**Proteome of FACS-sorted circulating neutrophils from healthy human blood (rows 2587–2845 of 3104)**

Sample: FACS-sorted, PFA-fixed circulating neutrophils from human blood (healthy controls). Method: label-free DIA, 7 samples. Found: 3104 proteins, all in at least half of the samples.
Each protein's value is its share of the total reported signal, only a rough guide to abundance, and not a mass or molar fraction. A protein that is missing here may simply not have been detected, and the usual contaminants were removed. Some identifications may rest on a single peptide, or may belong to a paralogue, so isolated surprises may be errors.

{"symbol": "ZW10", "protein": "Centromere/kinetochore protein zw10 homolog", "abundance (ppm)": 5.8}
{"symbol": "ADGRE2", "protein": "Adhesion G protein-coupled receptor E2", "abundance (ppm)": 5.8}
{"symbol": "RASSF2", "protein": "Ras association domain-containing protein 2", "abundance (ppm)": 5.8}
{"symbol": "STAG1", "protein": "Cohesin subunit SA-1", "abundance (ppm)": 5.8}
{"symbol": "BTK", "protein": "Tyrosine-protein kinase BTK", "abundance (ppm)": 5.8}
{"symbol": "SRSF6", "protein": "Serine/arginine-rich splicing factor 6", "abundance (ppm)": 5.8}
{"symbol": "MARS1", "protein": "Methionine--tRNA ligase, cytoplasmic", "abundance (ppm)": 5.7}
{"symbol": "DGLUCY", "protein": "D-glutamate cyclase, mitochondrial", "abundance (ppm)": 5.7}
{"symbol": "CRNKL1", "protein": "Crooked neck-like protein 1", "abundance (ppm)": 5.7}
{"symbol": "MYD88", "protein": "Myeloid differentiation primary response protein MyD88", "abundance (ppm)": 5.7}
{"symbol": "PDK1", "protein": "[Pyruvate dehydrogenase (acetyl-transferring)] kinase isozyme 1, mitochondrial", "abundance (ppm)": 5.7}
{"symbol": "PIK3CD", "protein": "Phosphatidylinositol 4,5-bisphosphate 3-kinase catalytic subunit delta isoform", "abundance (ppm)": 5.7}
{"symbol": "MDC1", "protein": "Mediator of DNA damage checkpoint protein 1", "abundance (ppm)": 5.7}
{"symbol": "ABCA13", "protein": "ATP-binding cassette sub-family A member 13", "abundance (ppm)": 5.7}
{"symbol": "CPPED1", "protein": "Serine/threonine-protein phosphatase CPPED1", "abundance (ppm)": 5.7}
{"symbol": "COQ8A", "protein": "Atypical kinase COQ8A, mitochondrial", "abundance (ppm)": 5.7}
{"symbol": "PSMD3", "protein": "26S proteasome non-ATPase regulatory subunit 3", "abundance (ppm)": 5.7}
{"symbol": "HDLBP", "protein": "Vigilin", "abundance (ppm)": 5.7}
{"symbol": "IDE", "protein": "Insulin-degrading enzyme", "abundance (ppm)": 5.7}
{"symbol": "VPS52", "protein": "Vacuolar protein sorting-associated protein 52 homolog", "abundance (ppm)": 5.7}
{"symbol": "TMPPE", "protein": "Transmembrane protein with metallophosphoesterase domain", "abundance (ppm)": 5.7}
{"symbol": "PDLIM5", "protein": "PDZ and LIM domain protein 5", "abundance (ppm)": 5.7}
{"symbol": "DHRS4", "protein": "Dehydrogenase/reductase SDR family member 4", "abundance (ppm)": 5.7}
{"symbol": "RPRD1B", "protein": "Regulation of nuclear pre-mRNA domain-containing protein 1B", "abundance (ppm)": 5.6}
{"symbol": "TOMM40", "protein": "Mitochondrial import receptor subunit TOM40 homolog", "abundance (ppm)": 5.6}
{"symbol": "SIRT5", "protein": "NAD-dependent protein deacylase sirtuin-5, mitochondrial", "abundance (ppm)": 5.6}
{"symbol": "PGLS", "protein": "6-phosphogluconolactonase", "abundance (ppm)": 5.6}
{"symbol": "RAB22A", "protein": "Ras-related protein Rab-22A", "abundance (ppm)": 5.6}
{"symbol": "RNASEK", "protein": "Ribonuclease K", "abundance (ppm)": 5.6}
{"symbol": "INTS14", "protein": "Integrator complex subunit 14", "abundance (ppm)": 5.6}
{"symbol": "SGPL1", "protein": "Sphingosine-1-phosphate lyase 1", "abundance (ppm)": 5.6}
{"symbol": "PAPSS1", "protein": "Bifunctional 3'-phosphoadenosine 5'-phosphosulfate synthase 1", "abundance (ppm)": 5.6}
{"symbol": "SURF1", "protein": "Surfeit locus protein 1", "abundance (ppm)": 5.6}
{"symbol": "ATP6V1D", "protein": "V-type proton ATPase subunit D", "abundance (ppm)": 5.6}
{"symbol": "BID", "protein": "BH3-interacting domain death agonist", "abundance (ppm)": 5.5}
{"symbol": "RAB19", "protein": "Ras-related protein Rab-19", "abundance (ppm)": 5.5}
{"symbol": "ARL2", "protein": "ADP-ribosylation factor-like protein 2", "abundance (ppm)": 5.5}
{"symbol": "TERF2IP", "protein": "Telomeric repeat-binding factor 2-interacting protein 1", "abundance (ppm)": 5.5}
{"symbol": "MGAT5", "protein": "Alpha-1,6-mannosylglycoprotein 6-beta-N-acetylglucosaminyltransferase A", "abundance (ppm)": 5.5}
{"symbol": "RETREG3", "protein": "Reticulophagy regulator 3", "abundance (ppm)": 5.5}
{"symbol": "BRIX1", "protein": "Ribosome biogenesis protein BRX1 homolog", "abundance (ppm)": 5.5}
{"symbol": "UBLCP1", "protein": "Ubiquitin-like domain-containing CTD phosphatase 1", "abundance (ppm)": 5.5}
{"symbol": "TTN", "protein": "Titin", "abundance (ppm)": 5.5}
{"symbol": "FRYL", "protein": "Protein furry homolog-like", "abundance (ppm)": 5.5}
{"symbol": "GLTP", "protein": "Glycolipid transfer protein", "abundance (ppm)": 5.5}
{"symbol": "TLE1", "protein": "Transducin-like enhancer protein 1", "abundance (ppm)": 5.5}
{"symbol": "TNFRSF1B", "protein": "Tumor necrosis factor receptor superfamily member 1B", "abundance (ppm)": 5.4}
{"symbol": "RUSF1", "protein": "RUS family member 1", "abundance (ppm)": 5.4}
{"symbol": "ERGIC2", "protein": "Endoplasmic reticulum-Golgi intermediate compartment protein 2", "abundance (ppm)": 5.4}
{"symbol": "WAC", "protein": "WW domain-containing adapter protein with coiled-coil", "abundance (ppm)": 5.4}
{"symbol": "TRABD", "protein": "TraB domain-containing protein", "abundance (ppm)": 5.4}
{"symbol": "CLPP", "protein": "ATP-dependent Clp protease proteolytic subunit, mitochondrial", "abundance (ppm)": 5.4}
{"symbol": "COMMD6", "protein": "COMM domain-containing protein 6", "abundance (ppm)": 5.4}
{"symbol": "TREM1", "protein": "Triggering receptor expressed on myeloid cells 1", "abundance (ppm)": 5.4}
{"symbol": "AGAP2", "protein": "Arf-GAP with GTPase, ANK repeat and PH domain-containing protein 2", "abundance (ppm)": 5.4}
{"symbol": "STK17B", "protein": "Serine/threonine-protein kinase 17B", "abundance (ppm)": 5.4}
{"symbol": "PRAF2", "protein": "PRA1 family protein 2", "abundance (ppm)": 5.4}
{"symbol": "YTHDF3", "protein": "YTH domain-containing family protein 3", "abundance (ppm)": 5.4}
{"symbol": "SERPINA10", "protein": "Protein Z-dependent protease inhibitor", "abundance (ppm)": 5.3}
{"symbol": "PPP4R3A", "protein": "Serine/threonine-protein phosphatase 4 regulatory subunit 3A", "abundance (ppm)": 5.3}
{"symbol": "HDHD5", "protein": "Haloacid dehalogenase-like hydrolase domain-containing 5", "abundance (ppm)": 5.3}
{"symbol": "RBM24", "protein": "RNA-binding protein 24", "abundance (ppm)": 5.3}
{"symbol": "SERBP1", "protein": "SERPINE1 mRNA-binding protein 1", "abundance (ppm)": 5.3}
{"symbol": "LAMTOR4", "protein": "Ragulator complex protein LAMTOR4", "abundance (ppm)": 5.3}
{"symbol": "ELOC", "protein": "Elongin-C", "abundance (ppm)": 5.3}
{"symbol": "RAB3GAP2", "protein": "Rab3 GTPase-activating protein non-catalytic subunit", "abundance (ppm)": 5.3}
{"symbol": "CTR9", "protein": "RNA polymerase-associated protein CTR9 homolog", "abundance (ppm)": 5.3}
{"symbol": "FHIP2A", "protein": "FHF complex subunit HOOK interacting protein 2A", "abundance (ppm)": 5.2}
{"symbol": "THUMPD1", "protein": "THUMP domain-containing protein 1", "abundance (ppm)": 5.2}
{"symbol": "CSF3R", "protein": "Granulocyte colony-stimulating factor receptor", "abundance (ppm)": 5.2}
{"symbol": "PNKP", "protein": "Bifunctional polynucleotide phosphatase/kinase", "abundance (ppm)": 5.2}
{"symbol": "VPS8", "protein": "Vacuolar protein sorting-associated protein 8 homolog", "abundance (ppm)": 5.2}
{"symbol": "POM121C", "protein": "Nuclear envelope pore membrane protein POM 121C", "abundance (ppm)": 5.2}
{"symbol": "APLP2", "protein": "Amyloid beta precursor like protein 2", "abundance (ppm)": 5.2}
{"symbol": "AAMDC", "protein": "Mth938 domain-containing protein", "abundance (ppm)": 5.2}
{"symbol": "SLC8B1", "protein": "Mitochondrial sodium/calcium exchanger protein", "abundance (ppm)": 5.2}
{"symbol": "CSF2RB", "protein": "Cytokine receptor common subunit beta", "abundance (ppm)": 5.2}
{"symbol": "STRN3", "protein": "Striatin-3", "abundance (ppm)": 5.2}
{"symbol": "EFEMP1", "protein": "EGF-containing fibulin-like extracellular matrix protein 1", "abundance (ppm)": 5.2}
{"symbol": "SLC35B2", "protein": "Adenosine 3'-phospho 5'-phosphosulfate transporter 1", "abundance (ppm)": 5.2}
{"symbol": "TBC1D15", "protein": "TBC1 domain family member 15", "abundance (ppm)": 5.2}
{"symbol": "PGAM5", "protein": "Serine/threonine-protein phosphatase PGAM5, mitochondrial", "abundance (ppm)": 5.1}
{"symbol": "LTBP1", "protein": "Latent-transforming growth factor beta-binding protein 1", "abundance (ppm)": 5.1}
{"symbol": "PTAFR", "protein": "Platelet-activating factor receptor", "abundance (ppm)": 5.1}
{"symbol": "EFR3A", "protein": "Protein EFR3 homolog A", "abundance (ppm)": 5.1}
{"symbol": "TAPT1", "protein": "Transmembrane anterior posterior transformation protein 1 homolog", "abundance (ppm)": 5.1}
{"symbol": "NFIB", "protein": "Nuclear factor 1 B-type", "abundance (ppm)": 5.1}
{"symbol": "S1PR4", "protein": "Sphingosine 1-phosphate receptor 4", "abundance (ppm)": 5.1}
{"symbol": "GPR89A", "protein": "Golgi pH regulator A", "abundance (ppm)": 5.1}
{"symbol": "RNF149", "protein": "E3 ubiquitin-protein ligase RNF149", "abundance (ppm)": 5.1}
{"symbol": "OTUB1", "protein": "Ubiquitin thioesterase OTUB1", "abundance (ppm)": 5.1}
{"symbol": "ABCF1", "protein": "ATP-binding cassette sub-family F member 1", "abundance (ppm)": 5.1}
{"symbol": "TOP1MT", "protein": "DNA topoisomerase I, mitochondrial", "abundance (ppm)": 5.1}
{"symbol": "C3orf52", "protein": "Chromosome 3 open reading frame 52", "abundance (ppm)": 5.1}
{"symbol": "GARS1", "protein": "Glycine--tRNA ligase", "abundance (ppm)": 5.1}
{"symbol": "TCEA1", "protein": "Transcription elongation factor A protein 1", "abundance (ppm)": 5.1}
{"symbol": "PSEN1", "protein": "Presenilin-1", "abundance (ppm)": 5}
{"symbol": "CSNK1G2", "protein": "Casein kinase I isoform gamma-2", "abundance (ppm)": 5}
{"symbol": "TMEM160", "protein": "Transmembrane protein 160", "abundance (ppm)": 5}
{"symbol": "CKAP5", "protein": "Cytoskeleton-associated protein 5", "abundance (ppm)": 5}
{"symbol": "MTREX", "protein": "Exosome RNA helicase MTR4", "abundance (ppm)": 5}
{"symbol": "DENR", "protein": "Density-regulated protein", "abundance (ppm)": 5}
{"symbol": "CISD1", "protein": "CDGSH iron-sulfur domain-containing protein 1", "abundance (ppm)": 5}
{"symbol": "ARMC10", "protein": "Armadillo repeat-containing protein 10", "abundance (ppm)": 5}
{"symbol": "SHOC2", "protein": "Leucine-rich repeat protein SHOC-2", "abundance (ppm)": 5}
{"symbol": "SLC38A10", "protein": "Solute carrier family 38 member 10", "abundance (ppm)": 5}
{"symbol": "CENPB", "protein": "Major centromere autoantigen B", "abundance (ppm)": 5}
{"symbol": "INTS8", "protein": "Integrator complex subunit 8", "abundance (ppm)": 5}
{"symbol": "BCS1L", "protein": "Mitochondrial chaperone BCS1", "abundance (ppm)": 5}
{"symbol": "P2RY8", "protein": "S-geranylgeranyl-glutathione receptor P2RY8", "abundance (ppm)": 5}
{"symbol": "SCFD2", "protein": "Sec1 family domain-containing protein 2", "abundance (ppm)": 5}
{"symbol": "OXER1", "protein": "Oxoeicosanoid receptor 1", "abundance (ppm)": 4.9}
{"symbol": "TIMM44", "protein": "Mitochondrial import inner membrane translocase subunit TIM44", "abundance (ppm)": 4.9}
{"symbol": "GP9", "protein": "Platelet glycoprotein IX", "abundance (ppm)": 4.9}
{"symbol": "TUBGCP3", "protein": "Gamma-tubulin complex component 3", "abundance (ppm)": 4.9}
{"symbol": "SNTB1", "protein": "Beta-1-syntrophin", "abundance (ppm)": 4.9}
{"symbol": "CBX1", "protein": "Chromobox protein homolog 1", "abundance (ppm)": 4.9}
{"symbol": "PZP", "protein": "Pregnancy zone protein", "abundance (ppm)": 4.9}
{"symbol": "TMEM126A", "protein": "Transmembrane protein 126A", "abundance (ppm)": 4.8}
{"symbol": "PGM1", "protein": "Phosphoglucomutase-1", "abundance (ppm)": 4.8}
{"symbol": "RAB9A", "protein": "Ras-related protein Rab-9A", "abundance (ppm)": 4.8}
{"symbol": "MT-ND5", "protein": "NADH-ubiquinone oxidoreductase chain 5", "abundance (ppm)": 4.8}
{"symbol": "ABCB10", "protein": "ATP-binding cassette sub-family B member 10, mitochondrial", "abundance (ppm)": 4.8}
{"symbol": "CYFIP1", "protein": "Cytoplasmic FMR1-interacting protein 1", "abundance (ppm)": 4.8}
{"symbol": "TRIM21", "protein": "E3 ubiquitin-protein ligase TRIM21", "abundance (ppm)": 4.8}
{"symbol": "KTN1", "protein": "Kinectin", "abundance (ppm)": 4.8}
{"symbol": "PUS1", "protein": "Pseudouridylate synthase 1 homolog", "abundance (ppm)": 4.8}
{"symbol": "CARD19", "protein": "Caspase recruitment domain-containing protein 19", "abundance (ppm)": 4.8}
{"symbol": "IWS1", "protein": "Protein IWS1 homolog", "abundance (ppm)": 4.8}
{"symbol": "PILRA", "protein": "Paired immunoglobulin-like type 2 receptor alpha", "abundance (ppm)": 4.8}
{"symbol": "SCAF4", "protein": "SR-related and CTD-associated factor 4", "abundance (ppm)": 4.8}
{"symbol": "POGLUT3", "protein": "Protein O-glucosyltransferase 3", "abundance (ppm)": 4.8}
{"symbol": "SNX12", "protein": "Sorting nexin-12", "abundance (ppm)": 4.7}
{"symbol": "IRAK3", "protein": "Interleukin-1 receptor-associated kinase 3", "abundance (ppm)": 4.7}
{"symbol": "WDR7", "protein": "WD repeat-containing protein 7", "abundance (ppm)": 4.7}
{"symbol": "CNTRL", "protein": "Centriolin", "abundance (ppm)": 4.7}
{"symbol": "TBC1D1", "protein": "TBC1 domain family member 1", "abundance (ppm)": 4.7}
{"symbol": "MYCBP2", "protein": "E3 ubiquitin-protein ligase MYCBP2", "abundance (ppm)": 4.7}
{"symbol": "PTP4A1", "protein": "Protein tyrosine phosphatase type IVA 1", "abundance (ppm)": 4.7}
{"symbol": "PLD3", "protein": "5'-3' exonuclease PLD3", "abundance (ppm)": 4.7}
{"symbol": "SUCNR1", "protein": "Succinate receptor 1", "abundance (ppm)": 4.7}
{"symbol": "ELOVL1", "protein": "Very long chain fatty acid elongase 1", "abundance (ppm)": 4.7}
{"symbol": "NADK2", "protein": "NAD kinase 2, mitochondrial", "abundance (ppm)": 4.7}
{"symbol": "WWP2", "protein": "NEDD4-like E3 ubiquitin-protein ligase WWP2", "abundance (ppm)": 4.7}
{"symbol": "PDPR", "protein": "Pyruvate dehydrogenase phosphatase regulatory subunit, mitochondrial", "abundance (ppm)": 4.7}
{"symbol": "CSNK1D", "protein": "Casein kinase I isoform delta", "abundance (ppm)": 4.7}
{"symbol": "ZC3H4", "protein": "Zinc finger CCCH domain-containing protein 4", "abundance (ppm)": 4.7}
{"symbol": "NMT1", "protein": "Glycylpeptide N-tetradecanoyltransferase 1", "abundance (ppm)": 4.7}
{"symbol": "GABARAP", "protein": "Gamma-aminobutyric acid receptor-associated protein", "abundance (ppm)": 4.7}
{"symbol": "RDH14", "protein": "Retinol dehydrogenase 14", "abundance (ppm)": 4.6}
{"symbol": "SERPINB8", "protein": "Serpin B8", "abundance (ppm)": 4.6}
{"symbol": "MTMR14", "protein": "Phosphatidylinositol-3,5-bisphosphate 3-phosphatase MTMR14", "abundance (ppm)": 4.6}
{"symbol": "HYAL3", "protein": "Hyaluronidase-3", "abundance (ppm)": 4.6}
{"symbol": "CCNY", "protein": "Cyclin-Y", "abundance (ppm)": 4.6}
{"symbol": "CD68", "protein": "Macrosialin", "abundance (ppm)": 4.6}
{"symbol": "VPS25", "protein": "Vacuolar protein-sorting-associated protein 25", "abundance (ppm)": 4.6}
{"symbol": "TRAPPC10", "protein": "Trafficking protein particle complex subunit 10", "abundance (ppm)": 4.6}
{"symbol": "NUDT16L1", "protein": "Tudor-interacting repair regulator protein", "abundance (ppm)": 4.6}
{"symbol": "RBM47", "protein": "RNA-binding protein 47", "abundance (ppm)": 4.6}
{"symbol": "RHOB", "protein": "Rho-related GTP-binding protein RhoB", "abundance (ppm)": 4.6}
{"symbol": "COX20", "protein": "Cytochrome c oxidase assembly protein COX20, mitochondrial", "abundance (ppm)": 4.6}
{"symbol": "OAT", "protein": "Ornithine aminotransferase, mitochondrial", "abundance (ppm)": 4.6}
{"symbol": "USF2", "protein": "Upstream stimulatory factor 2", "abundance (ppm)": 4.6}
{"symbol": "INTS6", "protein": "Integrator complex subunit 6", "abundance (ppm)": 4.5}
{"symbol": "MICOS10", "protein": "MICOS complex subunit MIC10", "abundance (ppm)": 4.5}
{"symbol": "NELFCD", "protein": "Negative elongation factor C/D", "abundance (ppm)": 4.5}
{"symbol": "USE1", "protein": "Vesicle transport protein USE1", "abundance (ppm)": 4.5}
{"symbol": "COG2", "protein": "Conserved oligomeric Golgi complex subunit 2", "abundance (ppm)": 4.5}
{"symbol": "UBR4", "protein": "E3 ubiquitin-protein ligase UBR4", "abundance (ppm)": 4.5}
{"symbol": "FBXL20", "protein": "F-box/LRR-repeat protein 20", "abundance (ppm)": 4.5}
{"symbol": "BABAM2", "protein": "BRISC and BRCA1-A complex member 2", "abundance (ppm)": 4.5}
{"symbol": "PTPN9", "protein": "Tyrosine-protein phosphatase non-receptor type 9", "abundance (ppm)": 4.5}
{"symbol": "SLC36A1", "protein": "Proton-coupled amino acid transporter 1", "abundance (ppm)": 4.5}
{"symbol": "IL1RAP", "protein": "Interleukin-1 receptor accessory protein", "abundance (ppm)": 4.5}
{"symbol": "ZC3HC1", "protein": "Zinc finger C3HC-type protein 1", "abundance (ppm)": 4.4}
{"symbol": "SFXN2", "protein": "Sideroflexin-2", "abundance (ppm)": 4.4}
{"symbol": "ACBD3", "protein": "Golgi resident protein GCP60", "abundance (ppm)": 4.4}
{"symbol": "ITPR3", "protein": "Inositol 1,4,5-trisphosphate-gated calcium channel ITPR3", "abundance (ppm)": 4.4}
{"symbol": "TRAPPC4", "protein": "Trafficking protein particle complex subunit 4", "abundance (ppm)": 4.4}
{"symbol": "DHX38", "protein": "Pre-mRNA-splicing factor ATP-dependent RNA helicase PRP16", "abundance (ppm)": 4.4}
{"symbol": "KDM2A", "protein": "Lysine-specific demethylase 2A", "abundance (ppm)": 4.4}
{"symbol": "RBM10", "protein": "RNA-binding protein 10", "abundance (ppm)": 4.4}
{"symbol": "ZNF638", "protein": "Zinc finger protein 638", "abundance (ppm)": 4.4}
{"symbol": "SRP19", "protein": "Signal recognition particle 19 kDa protein", "abundance (ppm)": 4.4}
{"symbol": "ARL3", "protein": "ADP-ribosylation factor-like protein 3", "abundance (ppm)": 4.3}
{"symbol": "DST", "protein": "Dystonin", "abundance (ppm)": 4.3}
{"symbol": "STRAP", "protein": "Serine-threonine kinase receptor-associated protein", "abundance (ppm)": 4.3}
{"symbol": "TBC1D2B", "protein": "TBC1 domain family member 2B", "abundance (ppm)": 4.3}
{"symbol": "THAP11", "protein": "THAP domain-containing protein 11", "abundance (ppm)": 4.3}
{"symbol": "CD9", "protein": "CD9 antigen", "abundance (ppm)": 4.3}
{"symbol": "RBM12B", "protein": "RNA-binding protein 12B", "abundance (ppm)": 4.3}
{"symbol": "SLA", "protein": "Src-like-adapter", "abundance (ppm)": 4.3}
{"symbol": "COMMD7", "protein": "COMM domain-containing protein 7", "abundance (ppm)": 4.3}
{"symbol": "RPL37A", "protein": "Large ribosomal subunit protein eL43", "abundance (ppm)": 4.3}
{"symbol": "TARS3", "protein": "Threonine--tRNA ligase 2, cytoplasmic", "abundance (ppm)": 4.3}
{"symbol": "COPS3", "protein": "COP9 signalosome complex subunit 3", "abundance (ppm)": 4.3}
{"symbol": "TBC1D9B", "protein": "TBC1 domain family member 9B", "abundance (ppm)": 4.3}
{"symbol": "RIC8A", "protein": "Chaperone Ric-8A", "abundance (ppm)": 4.2}
{"symbol": "GRAMD4", "protein": "GRAM domain-containing protein 4", "abundance (ppm)": 4.2}
{"symbol": "SQSTM1", "protein": "Sequestosome-1", "abundance (ppm)": 4.2}
{"symbol": "PSMD7", "protein": "26S proteasome non-ATPase regulatory subunit 7", "abundance (ppm)": 4.2}
{"symbol": "ARID1A", "protein": "AT-rich interactive domain-containing protein 1A", "abundance (ppm)": 4.2}
{"symbol": "UCHL3", "protein": "Ubiquitin carboxyl-terminal hydrolase isozyme L3", "abundance (ppm)": 4.2}
{"symbol": "HIRA", "protein": "Protein HIRA", "abundance (ppm)": 4.2}
{"symbol": "PHF1", "protein": "PHD finger protein 1", "abundance (ppm)": 4.2}
{"symbol": "PSMB8", "protein": "Proteasome subunit beta type-8", "abundance (ppm)": 4.2}
{"symbol": "AKR1C2", "protein": "Aldo-keto reductase family 1 member C2", "abundance (ppm)": 4.2}
{"symbol": "ZC3H14", "protein": "Zinc finger CCCH domain-containing protein 14", "abundance (ppm)": 4.2}
{"symbol": "PPP2R1B", "protein": "Serine/threonine-protein phosphatase 2A 65 kDa regulatory subunit A beta isoform", "abundance (ppm)": 4.2}
{"symbol": "NEK9", "protein": "Serine/threonine-protein kinase Nek9", "abundance (ppm)": 4.2}
{"symbol": "KPNA1", "protein": "Importin subunit alpha-5", "abundance (ppm)": 4.2}
{"symbol": "RAB34", "protein": "Ras-related protein Rab-34", "abundance (ppm)": 4.2}
{"symbol": "DIS3", "protein": "Exosome complex exonuclease RRP44", "abundance (ppm)": 4.2}
{"symbol": "IMPDH2", "protein": "Inosine-5'-monophosphate dehydrogenase 2", "abundance (ppm)": 4.2}
{"symbol": "LEMD3", "protein": "Inner nuclear membrane protein Man1", "abundance (ppm)": 4.2}
{"symbol": "MAN2A1", "protein": "Alpha-mannosidase 2", "abundance (ppm)": 4.2}
{"symbol": "GSPT1", "protein": "Eukaryotic peptide chain release factor GTP-binding subunit ERF3A", "abundance (ppm)": 4.1}
{"symbol": "FBXO38", "protein": "F-box only protein 38", "abundance (ppm)": 4.1}
{"symbol": "CASP4", "protein": "Caspase-4", "abundance (ppm)": 4.1}
{"symbol": "SHC1", "protein": "SHC-transforming protein 1", "abundance (ppm)": 4.1}
{"symbol": "CARD9", "protein": "Caspase recruitment domain-containing protein 9", "abundance (ppm)": 4.1}
{"symbol": "ALG3", "protein": "Dol-P-Man:Man(5)GlcNAc(2)-PP-Dol alpha-1,3-mannosyltransferase", "abundance (ppm)": 4.1}
{"symbol": "SP3", "protein": "Transcription factor Sp3", "abundance (ppm)": 4.1}
{"symbol": "NUBP2", "protein": "Cytosolic Fe-S cluster assembly factor NUBP2", "abundance (ppm)": 4.1}
{"symbol": "DPF2", "protein": "Zinc finger protein ubi-d4", "abundance (ppm)": 4.1}
{"symbol": "SDHC", "protein": "Succinate dehydrogenase cytochrome b560 subunit, mitochondrial", "abundance (ppm)": 4.1}
{"symbol": "MCCC2", "protein": "Methylcrotonoyl-CoA carboxylase beta chain, mitochondrial", "abundance (ppm)": 4.1}
{"symbol": "PHGDH", "protein": "D-3-phosphoglycerate dehydrogenase", "abundance (ppm)": 4.1}
{"symbol": "CUL4B", "protein": "Cullin-4B", "abundance (ppm)": 4}
{"symbol": "GPR108", "protein": "Protein GPR108", "abundance (ppm)": 4}
{"symbol": "IFNGR1", "protein": "Interferon gamma receptor 1", "abundance (ppm)": 4}
{"symbol": "GBF1", "protein": "Golgi-specific brefeldin A-resistance guanine nucleotide exchange factor 1", "abundance (ppm)": 4}
{"symbol": "ARHGEF18", "protein": "Rho guanine nucleotide exchange factor 18", "abundance (ppm)": 4}
{"symbol": "PPP1R8", "protein": "Nuclear inhibitor of protein phosphatase 1", "abundance (ppm)": 4}
{"symbol": "SCAF1", "protein": "Splicing factor, arginine/serine-rich 19", "abundance (ppm)": 4}
{"symbol": "SAMD9", "protein": "Sterile alpha motif domain-containing protein 9", "abundance (ppm)": 4}
{"symbol": "HDGFL2", "protein": "Hepatoma-derived growth factor-related protein 2", "abundance (ppm)": 4}
{"symbol": "CLEC2B", "protein": "C-type lectin domain family 2 member B", "abundance (ppm)": 4}
{"symbol": "TEX2", "protein": "Testis-expressed protein 2", "abundance (ppm)": 4}
{"symbol": "TECPR2", "protein": "Tectonin beta-propeller repeat-containing protein 2", "abundance (ppm)": 4}
{"symbol": "ACAP2", "protein": "Arf-GAP with coiled-coil, ANK repeat and PH domain-containing protein 2", "abundance (ppm)": 4}
{"symbol": "IPCEF1", "protein": "Interactor protein for cytohesin exchange factors 1", "abundance (ppm)": 4}
{"symbol": "ICOSLG", "protein": "ICOS ligand", "abundance (ppm)": 3.9}
{"symbol": "WDR26", "protein": "WD repeat-containing protein 26", "abundance (ppm)": 3.9}
{"symbol": "MSL3", "protein": "MSL complex subunit 3", "abundance (ppm)": 3.9}
{"symbol": "MAZ", "protein": "Myc-associated zinc finger protein", "abundance (ppm)": 3.9}
{"symbol": "CDH13", "protein": "Cadherin-13", "abundance (ppm)": 3.9}
{"symbol": "MORC3", "protein": "MORC family CW-type zinc finger protein 3", "abundance (ppm)": 3.9}
{"symbol": "KIAA2013", "protein": "Uncharacterized protein KIAA2013", "abundance (ppm)": 3.9}
{"symbol": "KDELR2", "protein": "ER lumen protein-retaining receptor 2", "abundance (ppm)": 3.9}
{"symbol": "HERC4", "protein": "Probable E3 ubiquitin-protein ligase HERC4", "abundance (ppm)": 3.9}
{"symbol": "USP32", "protein": "Ubiquitin carboxyl-terminal hydrolase 32", "abundance (ppm)": 3.9}
{"symbol": "SRGAP2", "protein": "SLIT-ROBO Rho GTPase-activating protein 2", "abundance (ppm)": 3.9}
{"symbol": "CPT1C", "protein": "Palmitoyl thioesterase CPT1C", "abundance (ppm)": 3.9}
{"symbol": "SARS1", "protein": "Serine--tRNA ligase, cytoplasmic", "abundance (ppm)": 3.9}
{"symbol": "COQ9", "protein": "Ubiquinone biosynthesis protein COQ9, mitochondrial", "abundance (ppm)": 3.9}
{"symbol": "NSUN5", "protein": "28S rRNA (cytosine-C(5))-methyltransferase", "abundance (ppm)": 3.9}
{"symbol": "TMUB2", "protein": "Transmembrane and ubiquitin-like domain-containing protein 2", "abundance (ppm)": 3.9}
{"symbol": "INTS13", "protein": "Integrator complex subunit 13", "abundance (ppm)": 3.9}